Phosphoinositide phospholipase C (plcd1b) in Danio rerio

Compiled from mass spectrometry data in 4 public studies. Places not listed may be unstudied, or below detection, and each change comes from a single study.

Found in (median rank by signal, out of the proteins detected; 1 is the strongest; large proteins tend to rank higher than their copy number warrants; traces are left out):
- sperm [no. 680 of 4700 (1 study)]
- larva [no. 1400 of 6000 (1 study)]
- embryo [no. 2200 of 7700 (1 study)]
- larval trunk [no. 2500 of 5700 (1 study)]